## Pro-Tyr

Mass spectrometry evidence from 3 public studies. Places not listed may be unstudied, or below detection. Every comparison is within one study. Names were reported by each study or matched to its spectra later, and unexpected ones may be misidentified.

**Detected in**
cultured cells (Eggerthella lenta) | 1 study
cultured cells (Fusobacterium nucleatum) | 1 study
feces (Mus musculus) | 1 study
urine (Rattus norvegicus) | 1 study